# NCU09911 Formyltetrahydrofolate deformylase, Neurospora crassa [Q7S145]

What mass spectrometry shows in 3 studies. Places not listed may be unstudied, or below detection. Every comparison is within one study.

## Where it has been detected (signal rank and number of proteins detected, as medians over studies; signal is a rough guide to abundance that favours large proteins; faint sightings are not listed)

- cultured cells [no. 360 of 3200 (2 studies, 320 to 410)]
- mycelium [no. 500 of 3600 (1 study)]
- conidia [no. 670 of 3600 (1 study)]